Glutamate synthase domain-containing protein (SAUSA300_2404), Staphylococcus aureus

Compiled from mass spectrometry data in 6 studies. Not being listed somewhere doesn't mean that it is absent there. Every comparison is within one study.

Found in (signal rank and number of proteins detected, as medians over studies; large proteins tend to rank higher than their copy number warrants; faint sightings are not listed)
- cultured cells  #960 of 1500 (5 studies, 700 to 1100)

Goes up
- Staphylococcus aureus JE2 (MRSA) cultures grown on agar | growth on bovine serum vs growth on BHI | 3.6-fold (n=5)
- Staphylococcus aureus JE2 (MRSA) cultures grown on agar | growth in milk vs growth on BHI | 5.6-fold (n=5)
- Staphylococcus aureus JE2 (MRSA) cultures grown on agar | growth in milk vs growth on bovine serum | 1.6-fold (n=5)